**TG 16:1_16:1_20:3**

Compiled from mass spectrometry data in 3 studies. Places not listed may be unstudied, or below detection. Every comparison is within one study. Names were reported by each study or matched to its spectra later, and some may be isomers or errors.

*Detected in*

blood plasma (Homo sapiens) [1 study]
lung (Mus musculus) [1 study]
lung (Mus musculus with Mycobacterium tuberculosis) [1 study]

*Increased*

primary human subcutaneous white preadipocytes expanded in culture and differentiated into adipocytes; 3 days after induction of differentiation vs preadipocytes: 13-fold (n=3)

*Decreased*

lung of adult female BALB/c mice; 12 weeks after Mycobacterium tuberculosis infection vs uninfected: 2.1-fold (n=5)